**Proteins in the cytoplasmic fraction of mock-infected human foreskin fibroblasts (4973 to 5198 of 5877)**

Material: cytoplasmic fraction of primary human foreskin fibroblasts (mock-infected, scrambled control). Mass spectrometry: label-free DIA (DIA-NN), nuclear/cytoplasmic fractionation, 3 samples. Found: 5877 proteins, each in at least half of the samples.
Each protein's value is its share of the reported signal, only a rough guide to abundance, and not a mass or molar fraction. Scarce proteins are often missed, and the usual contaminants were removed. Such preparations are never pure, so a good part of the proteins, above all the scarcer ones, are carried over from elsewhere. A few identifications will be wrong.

LMF1 (Lipase maturation factor 1) [Q96S06]: 12 ppm, known location: endoplasmic reticulum; ZFP91 (E3 ubiquitin-protein ligase ZFP91) [Q96JP5]: 12 ppm, known location: nucleus; DIP2C (Disco-interacting protein 2 homolog C) [Q9Y2E4]: 12 ppm; OGFOD1 (Prolyl 3-hydroxylase OGFOD1) [Q8N543]: 12 ppm, known location: cytoplasm and nucleus; SLC9A1 (Sodium/hydrogen exchanger 1) [P19634]: 12 ppm, known location: cell membrane and basolateral cell membrane; ETS1 (Protein C-ets-1) [P14921]: 12 ppm, known location: nucleus and cytoplasm; MTMR14 (Phosphatidylinositol-3,5-bisphosphate 3-phosphatase MTMR14) [Q8NCE2]: 12 ppm, known location: cytoplasm; STX10 (Syntaxin-10) [O60499]: 12 ppm, known location: Golgi; USP13 (Ubiquitin carboxyl-terminal hydrolase 13) [Q92995]: 12 ppm, known location: cytoplasm; PHC2 (Polyhomeotic-like protein 2) [Q8IXK0]: 12 ppm, known location: nucleus; AKAP8 (A-kinase anchor protein 8) [O43823]: 12 ppm, known location: nucleus and nucleolus; TANK (TRAF family member-associated NF-kappa-B activator) [Q92844]: 12 ppm, known location: cytoplasm; RNASEH2A (Ribonuclease H2 subunit A) [O75792]: 12 ppm, known location: nucleus.
TRMT2A (tRNA (uracil-5-)-methyltransferase homolog A) [Q8IZ69]: 12 ppm, known location: cytoplasm and cytosol; BCKDK (Branched-chain alpha-ketoacid dehydrogenase kinase) [O14874]: 12 ppm, known location: mitochondrion; UNG (Uracil-DNA glycosylase) [P13051]: 12 ppm, known location: mitochondrion and nucleus; TAX1BP1 (Tax1-binding protein 1) [Q86VP1]: 12 ppm, known location: cytoplasm and mitochondrion; ANKIB1 (Ankyrin repeat and IBR domain-containing protein 1) [Q9P2G1]: 12 ppm; RPP14 (Ribonuclease P protein subunit p14) [O95059]: 12 ppm, known location: nucleus and nucleolus; POLG (DNA polymerase subunit gamma-1) [P54098]: 12 ppm, known location: mitochondrion; TOGARAM2 (TOG array regulator of axonemal microtubules protein 2) [Q6ZUX3]: 12 ppm; FADS3 (Fatty acid desaturase 3) [Q9Y5Q0]: 12 ppm, known location: endoplasmic reticulum; GTF2E2 (Transcription initiation factor IIE subunit beta) [P29084]: 11 ppm, known location: nucleus; YIPF6 (Protein YIPF6) [Q96EC8]: 11 ppm, known location: Golgi; LRWD1 (Leucine-rich repeat and WD repeat-containing protein 1) [Q9UFC0]: 11 ppm, known location: nucleus and chromosome; CAND2 (Cullin-associated NEDD8-dissociated protein 2) [O75155]: 11 ppm, known location: nucleus.
SPEN (Msx2-interacting protein) [Q96T58]: 11 ppm, known location: nucleus; NAV3 (Neuron navigator 3) [Q8IVL0]: 11 ppm, known location: nucleus; BOD1L1 (Biorientation of chromosomes in cell division protein 1-like 1) [Q8NFC6]: 11 ppm, known location: chromosome; SLTM (SAFB-like transcription modulator) [Q9NWH9]: 11 ppm, known location: nucleus; SLC25A17 (Peroxisomal membrane protein PMP34) [O43808]: 11 ppm, known location: cytoplasm and peroxisome; CPSF1 (Cleavage and polyadenylation specificity factor subunit 1) [Q10570]: 11 ppm, known location: nucleus and nucleoplasm; SPTY2D1 (Protein SPT2 homolog) [Q68D10]: 11 ppm, known location: nucleus and nucleolus; HMGN4 (High mobility group nucleosome-binding domain-containing protein 4) [O00479]: 11 ppm, known location: nucleus; AVEN (Cell death regulator Aven) [Q9NQS1]: 11 ppm, known location: endomembrane system; TPST2 (Protein-tyrosine sulfotransferase 2) [O60704]: 11 ppm, known location: Golgi; CHD1L (Chromodomain-helicase-DNA-binding protein 1-like) [Q86WJ1]: 11 ppm, known location: nucleus and chromosome; EPB41L5 (Band 4.1-like protein 5) [Q9HCM4]: 11 ppm, known location: cytoplasm and cell junction; MTARC2 (Mitochondrial amidoxime reducing component 2) [Q969Z3]: 11 ppm, known location: mitochondrion and peroxisome.
DHTKD1 (2-oxoadipate dehydrogenase complex component E1) [Q96HY7]: 11 ppm, known location: mitochondrion; MTM1 (Myotubularin) [Q13496]: 11 ppm, known location: cytoplasm and cell membrane; PPP1R10 (Serine/threonine-protein phosphatase 1 regulatory subunit 10) [Q96QC0]: 11 ppm, known location: nucleus and chromosome; DIPK2A (Divergent protein kinase domain 2A) [Q8NDZ4]: 11 ppm, known location: cytoplasmic vesicle and copi-coated vesicle; ARMC6 (Armadillo repeat-containing protein 6) [Q6NXE6]: 11 ppm; TFAP2D (Transcription factor AP-2-delta) [Q7Z6R9]: 11 ppm, known location: nucleus; ASB6 (Ankyrin repeat and SOCS box protein 6) [Q9NWX5]: 11 ppm, known location: cytoplasm; DOLK (Dolichol kinase) [Q9UPQ8]: 11 ppm, known location: endoplasmic reticulum; DHX35 (Probable ATP-dependent RNA helicase DHX35) [Q9H5Z1]: 11 ppm; MED4 (Mediator of RNA polymerase II transcription subunit 4) [Q9NPJ6]: 11 ppm, known location: nucleus; FBXO42 (F-box only protein 42) [Q6P3S6]: 11 ppm; LRCH4 (Leucine-rich repeat and calponin homology domain-containing protein 4) [O75427]: 11 ppm, known location: cell membrane; C19orf53 (Leydig cell tumor 10 kDa protein homolog) [Q9UNZ5]: 11 ppm.
POLD2 (DNA polymerase delta subunit 2) [P49005]: 11 ppm, known location: nucleus; IRS1 (Insulin receptor substrate 1) [P35568]: 11 ppm, known location: cytoplasm and nucleus; RRAD (GTP-binding protein RAD) [P55042]: 11 ppm, known location: cell membrane; INPP5A (Inositol polyphosphate-5-phosphatase A) [Q14642]: 11 ppm, known location: cell membrane and cell projection; OCIAD2 (OCIA domain-containing protein 2) [Q56VL3]: 11 ppm, known location: endosome and mitochondrion; SMARCA5 (SWI/SNF-related matrix-associated actin-dependent regulator of chromatin subfamily A member 5) [O60264]: 11 ppm, known location: nucleus and chromosome; LRCH1 (Leucine-rich repeat and calponin homology domain-containing protein 1) [Q9Y2L9]: 11 ppm, known location: cytoplasm; UBE2F (NEDD8-conjugating enzyme UBE2F) [Q969M7]: 11 ppm; NEMP1 (Nuclear envelope integral membrane protein 1) [O14524]: 11 ppm, known location: nucleus; IGSF8 (Immunoglobulin superfamily member 8) [Q969P0]: 11 ppm, known location: cell membrane; DESI1 (Desumoylating isopeptidase 1) [Q6ICB0]: 11 ppm, known location: cytoplasm and nucleus; CD46 (Membrane cofactor protein) [P15529]: 11 ppm, known location: cytoplasmic vesicle and secretory vesicle; AGPAT5 (1-acyl-sn-glycerol-3-phosphate acyltransferase epsilon) [Q9NUQ2]: 11 ppm, known location: endoplasmic reticulum and nucleus.
ORMDL2 (ORM1-like protein 2) [Q53FV1]: 11 ppm, known location: endoplasmic reticulum; WDR12 (Ribosome biogenesis protein WDR12) [Q9GZL7]: 11 ppm, known location: nucleus and nucleolus; ELP4 (Elongator complex protein 4) [Q96EB1]: 11 ppm, known location: cytoplasm and nucleus; PRKAR1B (cAMP-dependent protein kinase type I-beta regulatory subunit) [P31321]: 11 ppm, known location: cell membrane; HIP1R (Huntingtin-interacting protein 1-related protein) [O75146]: 11 ppm, known location: cytoplasm and perinuclear region; RBBP6 (E3 ubiquitin-protein ligase RBBP6) [Q7Z6E9]: 11 ppm, known location: nucleus and nucleolus; CRYBG3 (Very large A-kinase anchor protein) [Q68DQ2]: 11 ppm; TPST1 (Protein-tyrosine sulfotransferase 1) [O60507]: 11 ppm, known location: Golgi; SAP30BP (SAP30-binding protein) [Q9UHR5]: 11 ppm, known location: nucleus; VIRMA (Protein virilizer homolog) [Q69YN4]: 11 ppm, known location: nucleus and nucleoplasm; KIF3A (Kinesin-like protein KIF3A) [Q9Y496]: 11 ppm, known location: cytoplasm and cytoskeleton; ESF1 (ESF1 homolog) [Q9H501]: 11 ppm, known location: nucleus and nucleolus; DIP2A/DIP2C (Disco-interacting protein 2 homolog A) [Q14689]: 11 ppm, known location: cell membrane and mitochondrion.
CASP4 (Caspase-4) [P49662]: 11 ppm, known location: cytoplasm and cytosol; CRLF3 (Cytokine receptor-like factor 3) [Q8IUI8]: 11 ppm, known location: cytoplasm; SLC30A5 (Proton-coupled zinc antiporter SLC30A5) [Q8TAD4]: 11 ppm, known location: Golgi and cytoplasmic vesicle; TMCO4 (Transmembrane and coiled-coil domain-containing protein 4) [Q5TGY1]: 11 ppm, known location: membrane; INTS3 (Integrator complex subunit 3) [Q68E01]: 11 ppm, known location: nucleus and cytoplasm; BRD2 (Bromodomain-containing protein 2) [P25440]: 11 ppm, known location: nucleus and chromosome; PARS2 (Probable proline--tRNA ligase, mitochondrial) [Q7L3T8]: 11 ppm, known location: mitochondrion; CREBBP (CREB-binding protein) [Q92793]: 11 ppm, known location: cytoplasm and nucleus; CTNNAL1 (Alpha-catulin) [Q9UBT7]: 11 ppm, known location: cytoplasm and cytoskeleton; CUTC (Copper homeostasis protein cutC homolog) [Q9NTM9]: 11 ppm, known location: cytoplasm and nucleus; LYN (Tyrosine-protein kinase Lyn) [P07948]: 11 ppm, known location: cell membrane and nucleus; CDR2 (Cerebellar degeneration-related protein 2) [Q01850]: 11 ppm; STK25 (Serine/threonine-protein kinase 25) [O00506]: 11 ppm, known location: cytoplasm and Golgi.
PHKB (Phosphorylase b kinase regulatory subunit beta) [Q93100]: 11 ppm, known location: cell membrane; RIC1 (Guanine nucleotide exchange factor subunit RIC1) [Q4ADV7]: 11 ppm, known location: cytoplasm and cytosol; SHQ1 (Protein SHQ1 homolog) [Q6PI26]: 11 ppm, known location: cytoplasm and cytosol; IQGAP3 (Ras GTPase-activating-like protein IQGAP3) [Q86VI3]: 11 ppm; TRMT1L (tRNA (guanine(27)-N(2))-dimethyltransferase) [Q7Z2T5]: 11 ppm, known location: nucleus and nucleolus; SDSL (Serine dehydratase-like) [Q96GA7]: 11 ppm; AKT3 (RAC-gamma serine/threonine-protein kinase) [Q9Y243]: 11 ppm, known location: nucleus and cytoplasm; CRNKL1 (Crooked neck-like protein 1) [Q9BZJ0]: 11 ppm, known location: nucleus; MAN2A2 (Alpha-mannosidase 2x) [P49641]: 11 ppm, known location: Golgi; TP53BP2 (Apoptosis-stimulating of p53 protein 2) [Q13625]: 11 ppm, known location: cytoplasm and perinuclear region; NFYA (Nuclear transcription factor Y subunit alpha) [P23511]: 11 ppm, known location: nucleus; NCOA4 (Nuclear receptor coactivator 4) [Q13772]: 11 ppm, known location: cytoplasmic vesicle and autophagosome; SMG1 (Serine/threonine-protein kinase SMG1) [Q96Q15]: 11 ppm, known location: nucleus and cytoplasm.
C6orf120 (UPF0669 protein C6orf120) [Q7Z4R8]: 11 ppm, known location: secreted; ANKS3 (Ankyrin repeat and SAM domain-containing protein 3) [Q6ZW76]: 11 ppm, known location: cell projection and cilium; NDN (Necdin) [Q99608]: 11 ppm, known location: perikaryon and nucleus; BDH1 (D-beta-hydroxybutyrate dehydrogenase, mitochondrial) [Q02338]: 11 ppm, known location: mitochondrion; PTPRM (Receptor-type tyrosine-protein phosphatase mu) [P28827]: 11 ppm, known location: cell membrane; PANX1 (Pannexin-1) [Q96RD7]: 11 ppm, known location: cell membrane and endoplasmic reticulum; HEATR5A (HEAT repeat-containing protein 5A) [Q86XA9]: 11 ppm; D2HGDH (D-2-hydroxyglutarate dehydrogenase, mitochondrial) [Q8N465]: 11 ppm, known location: mitochondrion; GTF2H3 (General transcription factor IIH subunit 3) [Q13889]: 11 ppm, known location: nucleus; BBS1 (BBSome complex member BBS1) [Q8NFJ9]: 11 ppm, known location: cell projection and cilium membrane; MLH1 (DNA mismatch repair protein Mlh1) [P40692]: 11 ppm, known location: nucleus and chromosome; TEP1 (Telomerase protein component 1) [Q99973]: 11 ppm, known location: nucleus and chromosome; URB1 (Nucleolar pre-ribosomal-associated protein 1) [O60287]: 11 ppm, known location: nucleus and nucleolus.
NSUN5 (28S rRNA (cytosine-C(5))-methyltransferase) [Q96P11]: 11 ppm, known location: nucleus and nucleolus; BST1 (ADP-ribosyl cyclase/cyclic ADP-ribose hydrolase 2) [Q10588]: 11 ppm, known location: cell membrane; DHRS1 (Dehydrogenase/reductase SDR family member 1) [Q96LJ7]: 11 ppm, known location: endoplasmic reticulum; CAPN5 (Calpain-5) [O15484]: 11 ppm; RFK (Riboflavin kinase) [Q969G6]: 11 ppm, known location: cytoplasm; SLC2A6 (Solute carrier family 2, facilitated glucose transporter member 6) [Q9UGQ3]: 11 ppm, known location: lysosome; ELOA (Elongin-A) [Q14241]: 11 ppm, known location: nucleus; ZBTB7A (Zinc finger and BTB domain-containing protein 7A) [O95365]: 11 ppm, known location: nucleus; PI4KB (Phosphatidylinositol 4-kinase beta) [Q9UBF8]: 11 ppm, known location: endomembrane system and mitochondrion; ZDHHC17 (Palmitoyltransferase ZDHHC17) [Q8IUH5]: 11 ppm, known location: Golgi and cytoplasmic vesicle membrane; YPEL5 (Protein yippee-like 5) [P62699]: 11 ppm, known location: nucleus and cytoplasm; AP5Z1 (AP-5 complex subunit zeta-1) [O43299]: 11 ppm, known location: cytoplasm and nucleus; MAPKAP1 (Target of rapamycin complex 2 subunit MAPKAP1) [Q9BPZ7]: 11 ppm, known location: cell membrane and endoplasmic reticulum.
TIMP2 (Metalloproteinase inhibitor 2) [P16035]: 11 ppm, known location: secreted; KLHL22 (Kelch-like protein 22) [Q53GT1]: 11 ppm, known location: cytoplasm and cytosol; NFXL1 (NF-X1-type zinc finger protein NFXL1) [Q6ZNB6]: 11 ppm, known location: membrane; CRTC3 (CREB-regulated transcription coactivator 3) [Q6UUV7]: 11 ppm, known location: nucleus and cytoplasm; PRKD3/PRKD1/PRKD2 (Serine/threonine-protein kinase D3) [O94806]: 11 ppm, known location: cytoplasm and membrane; KLHL21 (Kelch-like protein 21) [Q9UJP4]: 11 ppm, known location: cytoplasm and cytoskeleton; DMXL1 (DmX-like protein 1) [Q9Y485]: 11 ppm; PEG10 (Retrotransposon-derived protein PEG10) [Q86TG7]: 11 ppm, known location: extracellular vesicle membrane and cytoplasm; FAM3A (Protein FAM3A) [P98173]: 10 ppm, known location: secreted; MARK3 (MAP/microtubule affinity-regulating kinase 3) [P27448]: 10 ppm, known location: cell membrane and cell projection; TRAPPC9 (Trafficking protein particle complex subunit 9) [Q96Q05]: 10 ppm, known location: Golgi and endoplasmic reticulum; EXOSC9 (Exosome complex component RRP45) [Q06265]: 10 ppm, known location: cytoplasm and nucleus; FLCN (Folliculin) [Q8NFG4]: 10 ppm, known location: lysosome and cytoplasm.
BET1L (BET1-like protein) [Q9NYM9]: 10 ppm, known location: Golgi; TTF2 (Transcription termination factor 2) [Q9UNY4]: 10 ppm, known location: cytoplasm and nucleus; SEC22A (Vesicle-trafficking protein SEC22a) [Q96IW7]: 10 ppm, known location: endoplasmic reticulum; NDC1 (Nucleoporin NDC1) [Q9BTX1]: 10 ppm, known location: nucleus and nuclear pore complex; BOP1 (Ribosome biogenesis protein BOP1) [Q14137]: 10 ppm, known location: nucleus and nucleolus; ATG2B (Autophagy-related protein 2 homolog B) [Q96BY7]: 10 ppm, known location: preautophagosomal structure membrane and lipid droplet; CIAO3 (Cytosolic iron-sulfur assembly component 3) [Q9H6Q4]: 10 ppm; RABGAP1L (Rab GTPase-activating protein 1-like) [Q5R372]: 10 ppm, known location: cytoplasmic vesicle and early endosome; BAZ2A (Bromodomain adjacent to zinc finger domain protein 2A) [Q9UIF9]: 10 ppm, known location: nucleus and nucleolus; SLC26A11 (Sodium-independent sulfate anion transporter) [Q86WA9]: 10 ppm, known location: cell membrane and lysosome; HAUS5 (HAUS augmin-like complex subunit 5) [O94927]: 10 ppm, known location: cytoplasm and cytoskeleton; CACUL1 (CDK2-associated and cullin domain-containing protein 1) [Q86Y37]: 10 ppm; MBD2 (Methyl-CpG-binding domain protein 2) [Q9UBB5]: 10 ppm, known location: nucleus and chromosome.
ADGRG1 (Adhesion G-protein coupled receptor G1) [Q9Y653]: 10 ppm, known location: cell membrane and secreted; STYX (Serine/threonine/tyrosine-interacting protein) [Q8WUJ0]: 10 ppm, known location: nucleus and cytoplasm; GOLM1 (Golgi membrane protein 1) [Q8NBJ4]: 10 ppm, known location: Golgi; SBNO1 (Protein strawberry notch homolog 1) [A3KN83]: 10 ppm, known location: nucleus; SMARCC2 (SWI/SNF complex subunit SMARCC2) [Q8TAQ2]: 10 ppm, known location: nucleus; AQR (RNA helicase aquarius) [O60306]: 10 ppm, known location: nucleus and nucleoplasm; PRUNE1 (Exopolyphosphatase PRUNE1) [Q86TP1]: 10 ppm, known location: cytoplasm and nucleus; RFC3 (Replication factor C subunit 3) [P40938]: 10 ppm, known location: nucleus; SLC7A14 (Solute carrier family 7 member 14) [Q8TBB6]: 10 ppm, known location: lysosome; PLEKHM2 (Pleckstrin homology domain-containing family M member 2) [Q8IWE5]: 10 ppm, known location: cytoplasm and lysosome; ALG12 (Dol-P-Man:Man(7)GlcNAc(2)-PP-Dol alpha-1,6-mannosyltransferase) [Q9BV10]: 10 ppm, known location: endoplasmic reticulum; CEP120 (Centrosomal protein of 120 kDa) [Q8N960]: 10 ppm, known location: cytoplasm and cytoskeleton; CASTOR2 (Cytosolic arginine sensor for mTORC1 subunit 2) [A6NHX0]: 10 ppm, known location: cytoplasm and cytosol.
MIF4GD (MIF4G domain-containing protein) [A9UHW6]: 10 ppm, known location: cytoplasm and nucleus; PTRH1 (Peptidyl-tRNA hydrolase) [Q86Y79]: 10 ppm; NMRAL1 (NmrA-like family domain-containing protein 1) [Q9HBL8]: 10 ppm, known location: cytoplasm and perinuclear region; PRPF39 (Pre-mRNA-processing factor 39) [Q86UA1]: 10 ppm, known location: nucleus; GPN1 (GPN-loop GTPase 1) [Q9HCN4]: 10 ppm, known location: cytoplasm and nucleus; NDUFB1 (NADH dehydrogenase [ubiquinone] 1 beta subcomplex subunit 1) [O75438]: 10 ppm, known location: mitochondrion; DUSP14 (Dual specificity protein phosphatase 14) [O95147]: 10 ppm; HYPK (Huntingtin-interacting protein K) [Q9NX55]: 10 ppm, known location: nucleus and cytoplasm; RGMB (Repulsive guidance molecule B) [Q6NW40]: 10 ppm, known location: cell membrane and membrane raft; NID1 (Nidogen-1) [P14543]: 10 ppm, known location: secreted and extracellular space; TPX2 (Targeting protein for Xklp2) [Q9ULW0]: 10 ppm, known location: nucleus and cytoplasm; CHCHD1 (Small ribosomal subunit protein mS37) [Q96BP2]: 10 ppm, known location: mitochondrion and nucleus; USP46 (Ubiquitin carboxyl-terminal hydrolase 46) [P62068]: 10 ppm, known location: cytoplasm.
SMIM7 (Small integral membrane protein 7) [Q9BQ49]: 10 ppm, known location: membrane; PLEKHA1 (Pleckstrin homology domain-containing family A member 1) [Q9HB21]: 10 ppm, known location: cytoplasm and cell membrane; AP4E1 (AP-4 complex subunit epsilon-1) [Q9UPM8]: 10 ppm, known location: Golgi; PARD3 (Partitioning defective 3 homolog) [Q8TEW0]: 10 ppm, known location: cytoplasm and endomembrane system; DHX8 (ATP-dependent RNA helicase DHX8) [Q14562]: 10 ppm, known location: nucleus; ISY1 (Pre-mRNA-splicing factor ISY1 homolog) [Q9ULR0]: 10 ppm, known location: nucleus; ZNHIT2 (Zinc finger HIT domain-containing protein 2) [Q9UHR6]: 10 ppm; AAAS (Aladin) [Q9NRG9]: 10 ppm, known location: nucleus and nuclear pore complex; KIAA2013 (Uncharacterized protein KIAA2013) [Q8IYS2]: 10 ppm, known location: membrane; MON1B (Vacuolar fusion protein MON1 homolog B) [Q7L1V2]: 10 ppm; SDE2 (Splicing regulator SDE2) [Q6IQ49]: 10 ppm, known location: nucleus and cytoplasm; PIK3CA (Phosphatidylinositol 4,5-bisphosphate 3-kinase catalytic subunit alpha isoform) [P42336]: 10 ppm; WASF1 (Actin-binding protein WASF1) [Q92558]: 10 ppm, known location: cytoplasm and cytoskeleton.
HAX1 (HCLS1-associated protein X-1) [O00165]: 10 ppm, known location: mitochondrion and endoplasmic reticulum; POLB (DNA polymerase beta) [P06746]: 10 ppm, known location: nucleus and cytoplasm; NLRX1 (NLR family member X1) [Q86UT6]: 10 ppm, known location: mitochondrion; IFT122 (Intraflagellar transport protein 122 homolog) [Q9HBG6]: 10 ppm, known location: cell projection and cilium; PXMP2 (Peroxisomal membrane protein 2) [Q9NR77]: 10 ppm, known location: peroxisome; RAB3D (Ras-related protein Rab-3D) [O95716]: 10 ppm, known location: cell membrane; NIP7 (60S ribosome subunit biogenesis protein NIP7 homolog) [Q9Y221]: 9.9 ppm, known location: nucleus and nucleolus; PARD3B (Partitioning defective 3 homolog B) [Q8TEW8]: 9.9 ppm, known location: endomembrane system and cell junction; RPS6KB2 (Ribosomal protein S6 kinase beta-2) [Q9UBS0]: 9.9 ppm, known location: cytoplasm and nucleus; IFIT2 (Interferon-induced protein with tetratricopeptide repeats 2) [P09913]: 9.9 ppm, known location: cytoplasm and endoplasmic reticulum; CNBP (CCHC-type zinc finger nucleic acid binding protein) [P62633]: 9.9 ppm, known location: nucleus and cytoplasm; POP4 (Ribonuclease P protein subunit p29) [O95707]: 9.9 ppm, known location: nucleus and nucleolus; DYM (Dymeclin) [Q7RTS9]: 9.9 ppm, known location: cytoplasm and Golgi.
CHPF (Chondroitin sulfate synthase 2) [Q8IZ52]: 9.9 ppm, known location: Golgi and cytoplasm; RPRD2 (Regulation of nuclear pre-mRNA domain-containing protein 2) [Q5VT52]: 9.9 ppm; ALKBH3 (Alpha-ketoglutarate-dependent dioxygenase alkB homolog 3) [Q96Q83]: 9.9 ppm, known location: nucleus and cytoplasm; PIN4 (Peptidyl-prolyl cis-trans isomerase NIMA-interacting 4) [Q9Y237]: 9.9 ppm, known location: nucleus and nucleolus; SLC35B3 (Adenosine 3'-phospho 5'-phosphosulfate transporter 2) [Q9H1N7]: 9.8 ppm, known location: Golgi; ERCC3 (General transcription and DNA repair factor IIH helicase/translocase subunit XPB) [P19447]: 9.8 ppm, known location: nucleus; PAK1IP1 (p21-activated protein kinase-interacting protein 1) [Q9NWT1]: 9.8 ppm, known location: nucleus and nucleolus; PRPF38B (Pre-mRNA-splicing factor 38B) [Q5VTL8]: 9.8 ppm, known location: nucleus; RBM27 (RNA-binding protein 27) [Q9P2N5]: 9.8 ppm, known location: cytoplasm and nucleus; E2F4 (Transcription factor E2F4) [Q16254]: 9.8 ppm, known location: nucleus; EXOSC2 (Exosome complex component RRP4) [Q13868]: 9.8 ppm, known location: cytoplasm and nucleus; GPATCH11 (G patch domain-containing protein 11) [Q8N954]: 9.8 ppm, known location: chromosome and centromere; MKI67 (Proliferation marker protein Ki-67) [P46013]: 9.8 ppm, known location: chromosome and nucleus.
RNGTT (mRNA-capping enzyme) [O60942]: 9.8 ppm, known location: nucleus; ADAR (Double-stranded RNA-specific adenosine deaminase) [P55265]: 9.7 ppm, known location: cytoplasm and nucleus; TNRC6B (Trinucleotide repeat-containing gene 6B protein) [Q9UPQ9]: 9.7 ppm, known location: cytoplasm and p-body; DDA1 (DET1- and DDB1-associated protein 1) [Q9BW61]: 9.7 ppm; TBL3 (Transducin beta-like protein 3) [Q12788]: 9.7 ppm, known location: nucleus and nucleolus.